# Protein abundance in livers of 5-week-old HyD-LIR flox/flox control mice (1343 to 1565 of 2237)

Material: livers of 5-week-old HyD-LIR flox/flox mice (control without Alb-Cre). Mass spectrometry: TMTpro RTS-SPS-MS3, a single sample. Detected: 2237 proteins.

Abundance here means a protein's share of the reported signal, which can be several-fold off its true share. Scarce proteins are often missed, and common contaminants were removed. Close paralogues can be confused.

| Gene | Accession | Protein name | Amount (%) |
| --- | --- | --- | --- |
| Hnrnpul1 | Q8VDM6 | Heterogeneous nuclear ribonucleoprotein U-like protein 1 | 0.021 |
| Xrn2 | Q9DBR1 | 5'-3' exoribonuclease 2 | 0.021 |
| Coq8a | Q60936 | Atypical kinase COQ8A, mitochondrial | 0.021 |
| Cyp4f14 | Q9EP75 | Leukotriene-B4 omega-hydroxylase 3 | 0.021 |
| Lrpap1 | P55302 | Alpha-2-macroglobulin receptor-associated protein | 0.02 |
| Acy3 | Q91XE4 | N-acyl-aromatic-L-amino acid amidohydrolase (carboxylate-forming) | 0.02 |
| Naprt | Q8CC86 | Nicotinate phosphoribosyltransferase | 0.02 |
| Kifbp | Q6ZPU9 | KIF-binding protein | 0.02 |
| Clns1a | Q61189 | Methylosome subunit pICln | 0.02 |
| Hycc2 | Q8C729 | Hyccin 2 | 0.02 |
| Tmod3 | Q9JHJ0 | Tropomodulin-3 | 0.02 |
| Rab14 | Q91V41 | Ras-related protein Rab-14 | 0.02 |
| Rabl3 | Q9D4V7 | Rab-like protein 3 | 0.02 |
| Ctnna1 | P26231 | Catenin alpha-1 | 0.02 |
| Eps15 | P42567 | Epidermal growth factor receptor substrate 15 | 0.02 |
| Gss | P51855 | Glutathione synthetase | 0.02 |
| Fcn1 | O70165 | Ficolin-1 | 0.02 |
| Dctn6 | Q9WUB4 | Dynactin subunit 6 | 0.02 |
| Deptor | Q570Y9 | DEP domain-containing mTOR-interacting protein | 0.02 |
| Nat2 | P50295 | Arylamine N-acetyltransferase 2 | 0.02 |
| Gpx1 | P11352 | Glutathione peroxidase 1 | 0.02 |
| Slc38a4 | Q8R1S9 | Sodium-coupled neutral amino acid transporter 4 | 0.02 |
| Arvcf | P98203 | Splicing regulator ARVCF | 0.02 |
| Glod4 | Q9CPV4 | Glyoxalase domain-containing protein 4 | 0.02 |
| Ivns1abp | Q920Q8 | Influenza virus NS1A-binding protein homolog | 0.02 |
| Pepd | Q11136 | Xaa-Pro dipeptidase | 0.02 |
| Nolc1 | E9Q5C9 | Nucleolar and coiled-body phosphoprotein 1 | 0.02 |
| Ech1 | O35459 | Delta(3,5)-Delta(2,4)-dienoyl-CoA isomerase, mitochondrial | 0.02 |
| Lgals1 | P16045 | Galectin-1 | 0.02 |
| Scfd2 | Q8BTY8 | Sec1 family domain-containing protein 2 | 0.02 |
| Map4 | P27546 | Microtubule-associated protein 4 | 0.02 |
| Stat5a | P42230 | Signal transducer and activator of transcription 5A | 0.02 |
| Septin8 | Q8CHH9 | Septin-8 | 0.02 |
| Cybc1 | Q3TYS2 | Cytochrome b-245 chaperone 1 | 0.02 |
| Elp4 | Q9ER73 | Elongator complex protein 4 | 0.02 |
| Ndufs4 | Q9CXZ1 | NADH dehydrogenase [ubiquinone] iron-sulfur protein 4, mitochondrial | 0.02 |
| Mesd | Q9ERE7 | LRP chaperone MESD | 0.02 |
| Acy1 | Q99JW2 | Aminoacylase-1 | 0.02 |
| Acss3 | Q14DH7 | Acyl-CoA synthetase short-chain family member 3, mitochondrial | 0.02 |
| Tinagl1 | Q99JR5 | Tubulointerstitial nephritis antigen-like | 0.02 |
| Ablim1 | Q8K4G5 | Actin-binding LIM protein 1 | 0.02 |
| Ap2a1 | P17426 | AP-2 complex subunit alpha-1 | 0.02 |
| Vps25 | Q9CQ80 | Vacuolar protein-sorting-associated protein 25 | 0.02 |
| Hprt1 | P00493 | Hypoxanthine-guanine phosphoribosyltransferase | 0.02 |
| Seh1l | Q8R2U0 | Nucleoporin SEH1 | 0.02 |
| Capn1 | O35350 | Calpain-1 catalytic subunit | 0.02 |
| Tjp1 | P39447 | Tight junction protein 1 | 0.019 |
| Purb | O35295 | Transcriptional regulator protein Pur-beta | 0.019 |
| Itih1 | Q61702 | Inter-alpha-trypsin inhibitor heavy chain H1 | 0.019 |
| Serpina3n | Q91WP6 | Serine protease inhibitor A3N | 0.019 |
| Tut4 | B2RX14 | Terminal uridylyltransferase 4 | 0.019 |
| Nubp2 | Q9R061 | Cytosolic Fe-S cluster assembly factor NUBP2 | 0.019 |
| Pid1 | Q3UBG2 | PTB-containing, cubilin and LRP1-interacting protein | 0.019 |
| Kras | P32883 | GTPase KRas | 0.019 |
| Supt6h | Q62383 | Transcription elongation factor SPT6 | 0.019 |
| Supv3l1 | Q80YD1 | ATP-dependent RNA helicase SUPV3L1, mitochondrial | 0.019 |
| Prune1 | Q8BIW1 | Exopolyphosphatase PRUNE1 | 0.019 |
| Tjp2 | Q9Z0U1 | Tight junction protein 2 | 0.019 |
| Appl2 | Q8K3G9 | DCC-interacting protein 13-beta | 0.019 |
| Gopc | Q8BH60 | Golgi-associated PDZ and coiled-coil motif-containing protein | 0.019 |
| Srsf6 | Q3TWW8 | Serine/arginine-rich splicing factor 6 | 0.019 |
| Tcea3 | P23881 | Transcription elongation factor A protein 3 | 0.019 |
| Optn | Q8K3K8 | Optineurin | 0.019 |
| Ctsd | P18242 | Cathepsin D | 0.019 |
| Dhx58 | Q99J87 | ATP-dependent RNA helicase DHX58 | 0.019 |
| Arfgef2 | A2A5R2 | Brefeldin A-inhibited guanine nucleotide-exchange protein 2 | 0.019 |
| Cadm1 | Q8R5M8 | Cell adhesion molecule 1 | 0.019 |
| Ago2 | Q8CJG0 | Protein argonaute-2 | 0.019 |
| Itprid2 | Q922B9 | Protein ITPRID2 | 0.019 |
| Ubxn4 | Q8VCH8 | UBX domain-containing protein 4 | 0.019 |
| Trim25 | Q61510 | E3 ubiquitin/ISG15 ligase TRIM25 | 0.019 |
| Ruvbl1 | P60122 | RuvB-like 1 | 0.019 |
| Gatad2b | Q8VHR5 | Transcriptional repressor p66-beta | 0.019 |
| Csnk2a1 | Q60737 | Casein kinase II subunit alpha | 0.019 |
| Pitpnb | P53811 | Phosphatidylinositol transfer protein beta isoform | 0.019 |
| Sephs1 | Q8BH69 | Selenide, water dikinase 1 | 0.019 |
| Ppm1g | Q61074 | Protein phosphatase 1G | 0.019 |
| Ints7 | Q7TQK1 | Integrator complex subunit 7 | 0.019 |
| Grcc10 | O35127 | Protein C10 | 0.019 |
| Gm4952 | Q5FW57 | Glycine N-acyltransferase-like protein | 0.019 |
| Hnrnpab | Q99020 | Heterogeneous nuclear ribonucleoprotein A/B | 0.019 |
| Ldhd | Q7TNG8 | Probable D-lactate dehydrogenase, mitochondrial | 0.019 |
| Gclc | P97494 | Glutamate--cysteine ligase catalytic subunit | 0.019 |
| Trip12 | G5E870 | E3 ubiquitin-protein ligase TRIP12 | 0.019 |
| Hbs1l | Q69ZS7 | HBS1-like protein | 0.019 |
| Chchd2 | Q9D1L0 | Coiled-coil-helix-coiled-coil-helix domain-containing protein 2 | 0.019 |
| Col4a1 | P02463 | Collagen alpha-1(IV) chain | 0.018 |
| Psap | Q61207 | Prosaposin | 0.018 |
| Get3 | O54984 | ATPase GET3 | 0.018 |
| Dnm1l | Q8K1M6 | Dynamin-1-like protein | 0.018 |
| Usp4 | P35123 | Ubiquitin carboxyl-terminal hydrolase 4 | 0.018 |
| Crkl | P47941 | Crk-like protein | 0.018 |
| Prrc2c | Q3TLH4 | Protein PRRC2C | 0.018 |
| Fetub | Q9QXC1 | Fetuin-B | 0.018 |
| Ppm1b | P36993 | Protein phosphatase 1B | 0.018 |
| Aldh6a1 | Q9EQ20 | Methylmalonate-semialdehyde/malonate-semialdehyde dehydrogenase [acylating], mitochondrial | 0.018 |
| Kif21a | Q9QXL2 | Kinesin-like protein KIF21A | 0.018 |
| Ndrg2 | Q9QYG0 | Protein NDRG2 | 0.018 |
| Pabpc1 | P29341 | Polyadenylate-binding protein 1 | 0.018 |
| Myo18a | Q9JMH9 | Unconventional myosin-XVIIIa | 0.018 |
| Ergic1 | Q9DC16 | Endoplasmic reticulum-Golgi intermediate compartment protein 1 | 0.018 |
| Stam2 | O88811 | Signal transducing adapter molecule 2 | 0.018 |
| Lpp | Q8BFW7 | Lipoma-preferred partner homolog | 0.018 |
| Ndufs2 | Q91WD5 | NADH dehydrogenase [ubiquinone] iron-sulfur protein 2, mitochondrial | 0.018 |
| Arf5 | P84084 | ADP-ribosylation factor 5 | 0.018 |
| Vps13c | Q8BX70 | Intermembrane lipid transfer protein VPS13C | 0.018 |
| Ankle2 | Q6P1H6 | Ankyrin repeat and LEM domain-containing protein 2 | 0.018 |
| Col6a2 | Q02788 | Collagen alpha-2(VI) chain | 0.018 |
| Prpf40a | Q9R1C7 | Pre-mRNA-processing factor 40 homolog A | 0.018 |
| Pon2 | Q62086 | Serum paraoxonase/arylesterase 2 | 0.018 |
| Lonp2 | Q9DBN5 | Lon protease homolog 2, peroxisomal | 0.018 |
| Ddx21 | Q9JIK5 | Nucleolar RNA helicase 2 | 0.018 |
| Shfl | Q8CAK3 | Shiftless antiviral inhibitor of ribosomal frameshifting protein homolog | 0.018 |
| Actl6a | Q9Z2N8 | Actin-like protein 6A | 0.018 |
| Nap1l4 | Q78ZA7 | Nucleosome assembly protein 1-like 4 | 0.018 |
| Bsg | P18572 | Basigin | 0.018 |
| Cep131 | Q62036 | Centrosomal protein of 131 kDa | 0.017 |
| Dpyd | Q8CHR6 | Dihydropyrimidine dehydrogenase [NADP(+)] | 0.017 |
| Pros1 | Q08761 | Vitamin K-dependent protein S | 0.017 |
| Pnpo | Q91XF0 | Pyridoxine-5'-phosphate oxidase | 0.017 |
| Hspa4l | P48722 | Heat shock 70 kDa protein 4L | 0.017 |
| Ddt | O35215 | D-dopachrome decarboxylase | 0.017 |
| Aldh3a2 | P47740 | Aldehyde dehydrogenase family 3 member A2 | 0.017 |
| Vrk3 | Q8K3G5 | Serine/threonine-protein kinase VRK3 | 0.017 |
| Eif2s2 | Q99L45 | Eukaryotic translation initiation factor 2 subunit 2 | 0.017 |
| Hsdl2 | Q2TPA8 | Hydroxysteroid dehydrogenase-like protein 2 | 0.017 |
| Dtd2 | Q8BHA3 | D-aminoacyl-tRNA deacylase 2 | 0.017 |
| Rnf10 | Q3UIW5 | E3 ubiquitin-protein ligase RNF10 | 0.017 |
| Prpf6 | Q91YR7 | Pre-mRNA-processing factor 6 | 0.017 |
| H4c1 | P62806 | Histone H4 | 0.017 |
| Gtf2i | Q9ESZ8 | General transcription factor II-I | 0.017 |
| Ncbp3 | Q8BZR9 | Nuclear cap-binding protein subunit 3 | 0.017 |
| Pdhx | Q8BKZ9 | Pyruvate dehydrogenase protein X component, mitochondrial | 0.017 |
| Krt19 | P19001 | Keratin, type I cytoskeletal 19 | 0.017 |
| Unc45a | Q99KD5 | Protein unc-45 homolog A | 0.017 |
| Ndufaf7 | Q9CWG8 | Protein arginine methyltransferase NDUFAF7, mitochondrial | 0.017 |
| Psmb1 | O09061 | Proteasome subunit beta type-1 | 0.017 |
| Ezr | P26040 | Ezrin | 0.017 |
| Luzp1 | Q8R4U7 | Leucine zipper protein 1 | 0.017 |
| Phgdh | Q61753 | D-3-phosphoglycerate dehydrogenase | 0.017 |
| Mrps34 | Q9JIK9 | Small ribosomal subunit protein mS34 | 0.017 |
| Evl | P70429 | Ena/VASP-like protein | 0.017 |
| Itsn1 | Q9Z0R4 | Intersectin-1 | 0.017 |
| Alkbh5 | Q3TSG4 | RNA demethylase ALKBH5 | 0.017 |
| Ikbkb | O88351 | Inhibitor of nuclear factor kappa-B kinase subunit beta | 0.017 |
| Ppp1r12c | Q3UMT1 | Protein phosphatase 1 regulatory subunit 12C | 0.017 |
| Smarce1 | O54941 | SWI/SNF-related matrix-associated actin-dependent regulator of chromatin subfamily E member 1 | 0.017 |
| Gba1 | P17439 | Lysosomal acid glucosylceramidase | 0.017 |
| Zzef1 | Q5SSH7 | Zinc finger ZZ-type and EF-hand domain-containing protein 1 | 0.017 |
| Coq6 | Q8R1S0 | Ubiquinone biosynthesis monooxygenase COQ6, mitochondrial | 0.017 |
| Fubp1 | Q91WJ8 | Far upstream element-binding protein 1 | 0.017 |
| Zc3h14 | Q8BJ05 | Zinc finger CCCH domain-containing protein 14 | 0.017 |
| Nipsnap3b | Q9CQE1 | Protein NipSnap homolog 3B | 0.017 |
| Pak1ip1 | Q9DCE5 | p21-activated protein kinase-interacting protein 1 | 0.017 |
| Exosc1 | Q9DAA6 | Exosome complex component CSL4 | 0.017 |
| Dpm1 | O70152 | Dolichol-phosphate mannosyltransferase subunit 1 | 0.017 |
| Coro1a | O89053 | Coronin-1A | 0.017 |
| Anxa7 | Q07076 | Annexin A7 | 0.017 |
| Scrib | Q80U72 | Protein scribble homolog | 0.016 |
| Rab5c | P35278 | Ras-related protein Rab-5C | 0.016 |
| Golga2 | Q921M4 | Golgin subfamily A member 2 | 0.016 |
| Gaa | P70699 | Lysosomal alpha-glucosidase | 0.016 |
| Bles03 | Q8VD62 | UPF0696 protein C11orf68 homolog | 0.016 |
| Ppa2 | Q91VM9 | Inorganic pyrophosphatase 2, mitochondrial | 0.016 |
| Crk | Q64010 | Adapter molecule crk | 0.016 |
| Srgap2 | Q91Z67 | SLIT-ROBO Rho GTPase-activating protein 2 | 0.016 |
| Inhca | Q9DBD0 | Inhibitor of carbonic anhydrase | 0.016 |
| Hnrnph2 | P70333 | Heterogeneous nuclear ribonucleoprotein H2 | 0.016 |
| Pmpca | Q9DC61 | Mitochondrial-processing peptidase subunit alpha | 0.016 |
| Poldip3 | Q8BG81 | Polymerase delta-interacting protein 3 | 0.016 |
| Nup43 | P59235 | Nucleoporin Nup43 | 0.016 |
| Myef2 | Q8C854 | Myelin expression factor 2 | 0.016 |
| Gpt | Q8QZR5 | Alanine aminotransferase 1 | 0.016 |
| Safb2 | Q80YR5 | Scaffold attachment factor B2 | 0.016 |
| Atp6v1a | P50516 | V-type proton ATPase catalytic subunit A | 0.016 |
| Pik3r4 | Q8VD65 | Phosphoinositide 3-kinase regulatory subunit 4 | 0.016 |
| RTRAF | Q9CQE8 | RNA transcription, translation and transport factor protein | 0.016 |
| Dstn | Q9R0P5 | Destrin | 0.016 |
| Ndrg3 | Q9QYF9 | Protein NDRG3 | 0.016 |
| Akap9 | Q70FJ1 | A-kinase anchor protein 9 | 0.016 |
| Asrgl1 | Q8C0M9 | Isoaspartyl peptidase/L-asparaginase | 0.016 |
| Selenoo | Q9DBC0 | Protein adenylyltransferase SelO, mitochondrial | 0.016 |
| Hal | P35492 | Histidine ammonia-lyase | 0.016 |
| Rps12 | P63323 | Small ribosomal subunit protein eS12 | 0.016 |
| Bckdha | P50136 | 2-oxoisovalerate dehydrogenase subunit alpha, mitochondrial | 0.016 |
| Pigt | Q8BXQ2 | GPI-anchor transamidase component PIGT | 0.016 |
| Bloc1s5 | Q8R015 | Biogenesis of lysosome-related organelles complex 1 subunit 5 | 0.016 |
| Man1a1 | P45700 | Mannosyl-oligosaccharide 1,2-alpha-mannosidase IA | 0.016 |
| Acaa1a | Q921H8 | 3-ketoacyl-CoA thiolase A, peroxisomal | 0.016 |
| Nup155 | Q99P88 | Nuclear pore complex protein Nup155 | 0.016 |
| Tmed4 | Q8R1V4 | Transmembrane emp24 domain-containing protein 4 | 0.016 |
| Carnmt1 | Q80UY1 | Carnosine N-methyltransferase | 0.016 |
| Czib | Q8BHG2 | CXXC motif containing zinc binding protein | 0.016 |
| Aldh5a1 | Q8BWF0 | Succinate-semialdehyde dehydrogenase, mitochondrial | 0.016 |
| Tp53bp2 | Q8CG79 | Apoptosis-stimulating of p53 protein 2 | 0.015 |
| Ces3b | Q8VCU1 | Carboxylesterase 3B | 0.015 |
| Rpl23a | P62751 | Large ribosomal subunit protein uL23 | 0.015 |
| Thoc3 | Q8VE80 | THO complex subunit 3 | 0.015 |
| Rnf114 | Q9ET26 | E3 ubiquitin-protein ligase RNF114 | 0.015 |
| Hgs | Q99LI8 | Hepatocyte growth factor-regulated tyrosine kinase substrate | 0.015 |
| Ifi204 | P0DOV2 | Interferon-activable protein 204 | 0.015 |
| Eif3k | Q9DBZ5 | Eukaryotic translation initiation factor 3 subunit K | 0.015 |
| Rps2 | P25444 | Small ribosomal subunit protein uS5 | 0.015 |
| Rpe | Q8VEE0 | Ribulose-phosphate 3-epimerase | 0.015 |
| Cpn1 | Q9JJN5 | Carboxypeptidase N catalytic chain | 0.015 |
| Fam25a | Q8CF02 | Protein FAM25A | 0.015 |
| Aip | O08915 | AH receptor-interacting protein | 0.015 |
| C4bpa | P08607 | C4b-binding protein | 0.015 |
| Cep170 | Q6A065 | Centrosomal protein of 170 kDa | 0.015 |
| Lactb2 | Q99KR3 | Endoribonuclease LACTB2 | 0.015 |
| Ccdc9 | Q8VC31 | Coiled-coil domain-containing protein 9 | 0.015 |
| Parp4 | E9PYK3 | Protein mono-ADP-ribosyltransferase PARP4 | 0.015 |
| Ireb2 | Q811J3 | Iron-responsive element-binding protein 2 | 0.015 |
| Casp1 | P29452 | Caspase-1 | 0.015 |
| Gtf3c1 | Q8K284 | General transcription factor 3C polypeptide 1 | 0.015 |
| Des | P31001 | Desmin | 0.015 |
| Thoc5 | Q8BKT7 | THO complex subunit 5 homolog | 0.015 |
| Decr1 | Q9CQ62 | 2,4-dienoyl-CoA reductase [(3E)-enoyl-CoA-producing], mitochondrial | 0.015 |
| Nt5c | Q9JM14 | 5'(3')-deoxyribonucleotidase, cytosolic type | 0.015 |
| Hpn | O35453 | Serine protease hepsin | 0.015 |
| Dop1b | Q3UHQ6 | Protein DOP1B | 0.015 |
| Igfbp7 | Q61581 | Insulin-like growth factor-binding protein 7 | 0.015 |
| Dis3l | Q8C0S1 | DIS3-like exonuclease 1 | 0.015 |